NRPB8B (DNA-directed RNA polymerases II, IV and V subunit 8B), Arabidopsis thaliana

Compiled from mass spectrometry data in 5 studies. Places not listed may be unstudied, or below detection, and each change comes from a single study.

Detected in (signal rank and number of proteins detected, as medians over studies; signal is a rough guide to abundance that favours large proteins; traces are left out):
- seedling  #2600 of 5700 (2 studies, 1800 to 3400)
- whole plant  #4200 of 7700 (2 studies, 2400 to 6100)

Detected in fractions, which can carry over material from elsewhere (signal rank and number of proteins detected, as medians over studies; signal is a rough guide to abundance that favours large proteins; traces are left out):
- cell suspension culture, soluble fraction  #1100 of 6000 (1 study)

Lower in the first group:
- nitrogen starvation vs control with nitrogen — Arabidopsis thaliana Col-0 plants — 2.2-fold (n=4)
- nitrogen starvation vs control with nitrogen, in atg5 knockout — Arabidopsis thaliana plants — 2.3-fold (n=4)
- nitrogen starvation vs control with nitrogen, in atg7 knockout — Arabidopsis thaliana plants — 1.6-fold (n=4)
- nitrogen starvation vs control with nitrogen, in atg8 nine-gene mutant — Arabidopsis thaliana plants — 2-fold (n=4)